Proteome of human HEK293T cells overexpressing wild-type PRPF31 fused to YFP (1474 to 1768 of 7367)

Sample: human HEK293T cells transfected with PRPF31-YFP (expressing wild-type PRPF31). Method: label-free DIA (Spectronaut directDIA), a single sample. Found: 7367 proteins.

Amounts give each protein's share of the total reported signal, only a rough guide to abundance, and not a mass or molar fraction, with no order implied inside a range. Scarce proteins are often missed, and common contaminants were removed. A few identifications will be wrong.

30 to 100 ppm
gene,accession
ABHD10,Q9NUJ1
ACADVL,P49748
ACSL4,O60488
ACTBL2,Q562R1
AK3,Q9UIJ7
ALDH3A2,P51648
AMPD2,Q01433
AP2A1,O95782
AP2S1,P53680
AP3D1,O14617
AP3M1,Q9Y2T2
APEH,P13798
ARF6,P62330
ARL8A,Q96BM9
ARL8B,Q9NVJ2
ARMT1,Q9H993
ATAD1,Q8NBU5
ATP6V1H,Q9UI12
BAZ1B,Q9UIG0
BMS1,Q14692
BRD4,O60885
BRI3BP,Q8WY22
BROX,Q5VW32
BUD31,P41223
C8orf33,Q9H7E9
CAB39,Q9Y376
CALD1,Q05682
CAPZA2,P47755
CARM1,Q86X55
CASP3,P42574
CAST,P20810
CBFB,Q13951
CCAR1,Q8IX12
CCDC6,Q16204
CD63,P08962
CDIPT,O14735
CDK2,P24941
CDV3,Q9UKY7
CEP290,O15078
CFAP298,P57076
CHAMP1,Q96JM3
CIAO1,O76071
CKS2,P33552
CLEC16A,Q2KHT3
CLPX,O76031
CMAS,Q8NFW8
CMBL,Q96DG6
CMSS1,Q9BQ75
CNN2,Q99439
COA3,Q9Y2R0
COASY,Q13057
COPS5,Q92905
COPS7A,Q9UBW8
CORO1B,Q9BR76
CPSF3,Q9UKF6
CRK,P46108
CRNKL1,Q9BZJ0
CRYZ,Q08257
CSTF1,Q05048
CSTF2,P33240
CSTF3,Q12996
CTBP1,Q13363
CTSB,P07858
CYRIB,Q9NUQ9
DAP3,P51398
DCAF13,Q9NV06
DDX52,Q9Y2R4
DHCR7,Q9UBM7
DIMT1,Q9UNQ2
DNAJB6,O75190
DNAJC11,Q9NVH1
DPP3,Q9NY33
DYNC1I2,Q13409
ECI2,O75521
EDC4,Q6P2E9
EIF2A,Q9BY44
EIF2AK2,P19525
EIF2B2,P49770
EIF2B3,Q9NR50
EIF4A2,Q14240
ELP1,O95163
ELP3,Q9H9T3
EMC2,Q15006
EMG1,Q92979
EXOSC6,Q5RKV6
EXOSC9,Q06265
FAM136A,Q96C01
FDFT1,P37268
FHL1,Q13642
FKBP10,Q96AY3
FKBP11,Q9NYL4
FKBP2,P26885
FKBP5,Q13451
FNTA,P49354
FSD1,Q9BTV5
GABARAPL2,P60520
GCLM,P48507
GEMIN4,P57678
GFPT2,O94808
GGH,Q92820
GIPC1,O14908
GMPPB,Q9Y5P6
GNA11,P29992
GRHPR,Q9UBQ7
GSS,P48637
GTF2F1,P35269
GTF3C5,Q9Y5Q8
GYS1,P13807
H1-2,P16403
HEATR3,Q7Z4Q2
HEBP2,Q9Y5Z4
HEXIM1,O94992
HSPA14,Q0VDF9
HUWE1,Q7Z6Z7
IDH3G,P51553
IDI1,Q13907
IFT25,Q9Y547
IGF2BP2,Q9Y6M1
ILKAP,Q9H0C8
IMP3,Q9NV31
INTS7,Q9NVH2
IPO8,O15397
IRF2BP1,Q8IU81
ITPA,Q9BY32
JMJD6,Q6NYC1
KDM1A,O60341
KDM5D,Q9BY66
KIF4A,O95239
KPNA4,O00629
KYAT3,Q6YP21
LACTB2,Q53H82
LAS1L,Q9Y4W2
LGALS3BP,Q08380
LIN7A,O14910
LIN7C,Q9NUP9
LOXL2,Q9Y4K0
LRPAP1,P30533
LSM1,O15116
LYPLA2,O95372
MAP1B,P46821
MAPRE2,Q15555
MDN1,Q9NU22
MEPCE,Q7L2J0
MESD,Q14696
MLEC,Q14165
MMS19,Q96T76
MMTAG2,Q9BU76
MOGS,Q13724
MRE11,P49959
MRPL15,Q9P015
MRPL21,Q7Z2W9
MRPL3,P09001
MRPL41,Q8IXM3
MRPL47,Q9HD33
MRPL49,Q13405
MRPL50,Q8N5N7
MRPL58,Q14197
MRPL9,Q9BYD2
MRPS26,Q9BYN8
MRPS31,Q92665
MRPS7,Q9Y2R9
MTA1,Q13330
MTA2,O94776
MTCH2,Q9Y6C9
MYCBP,Q99417
NAA20,P61599
NCAPG,Q9BPX3
NCBP2,P52298
NCLN,Q969V3
NCOA5,Q9HCD5
NCSTN,Q92542
NDRG3,Q9UGV2
NDUFA10,O95299
NDUFA2,O43678
NDUFAF4,Q9P032
NDUFS1,P28331
NDUFV1,P49821
NENF,Q9UMX5
NGDN,Q8NEJ9
NHERF1,O14745
NHLRC2,Q8NBF2
NKTR,P30414
NOC4L,Q9BVI4
NOL7,Q9UMY1
NOP14,P78316
NOP53,Q9NZM5
NUDT19,A8MXV4
NUFIP2,Q7Z417
NUP107,P57740
NUP133,Q8WUM0
NUP153,P49790
NUP54,Q7Z3B4
OCIAD1,Q9NX40
OGA,O60502
OXCT1,P55809
PACSIN2,Q9UNF0
PAPOLA,P51003
PBDC1,Q9BVG4
PCID2,Q5JVF3
PDCD4,Q53EL6
PDCL3,Q9H2J4
PDS5A,Q29RF7
PEF1,Q9UBV8
PIP4K2C,Q8TBX8
POLDIP2,Q9Y2S7
POLR2E,P19388
POR,P16435
PPAN,Q9NQ55
PPID,Q08752
PPP1R7,Q15435
PPP4C,P60510
PRPF4,O43172
PRPSAP1,Q14558
PRPSAP2,O60256
PSPH,P78330
PTCD3,Q96EY7
PTRH2,Q9Y3E5
PUM1,Q14671
PUM2,Q8TB72
PWP2,Q15269
PYGL,P06737
RAB4A,P20338
RAB8A,P61006
RABL6,Q3YEC7
RAE1,P78406
RBBP5,Q15291
RBM17,Q96I25
RBM22,Q9NW64
RBM28,Q9NW13
RBM34,P42696
RCL1,Q9Y2P8
RDH11,Q8TC12
REXO2,Q9Y3B8
RNMT,O43148
RPL39/RPL39P5,P62891
RPP30,P78346
RTN3,O95197
SAMM50,Q9Y512
SCFD1,Q8WVM8
SCO2,O43819
SEC62,Q99442
SEH1L,Q96EE3
SERPINB6,P35237
SH3BGRL,O75368
SH3BGRL3,Q9H299
SH3GLB1,Q9Y371
SKIC2,Q15477
SLC25A10,Q9UBX3
SLK,Q9H2G2
SMARCA2,P51531
SMNDC1,O75940
SNX6,Q9UNH7
SPAG9,O60271
SPRYD4,Q8WW59
STAG2,Q8N3U4
SUCLG1,P53597
SUPT6H,Q7KZ85
SUPV3L1,Q8IYB8
TBL3,Q12788
THEM6,Q8WUY1
THOC6,Q86W42
TIAL1,Q01085
TLE1,Q04724
TM9SF2,Q99805
TM9SF3,Q9HD45
TM9SF4,Q92544
TMED2,Q15363
TMEM11,P17152
TMEM167A,Q8TBQ9
TNPO3,Q9Y5L0
TOP2B,Q02880
TRA2B,P62995
TRIM25,Q14258
TRIP11,Q15643
TRMT1,Q9NXH9
TSNAX,Q99598
TST,Q16762
TXLNG,Q9NUQ3
TXNL4A,P83876
TYMS,P04818
UAP1,Q16222
UBA3,Q8TBC4
UBA6,A0AVT1
UBL4A,P11441
UBXN1,Q04323
UCHL3,P15374
UTP14A,Q9BVJ6
UTP18,Q9Y5J1
UTP20,O75691
UTP4,Q969X6
VAPB,O95292
WDR36,Q8NI36
YKT6,O15498
YTHDC2,Q9H6S0
ZMPSTE24,O75844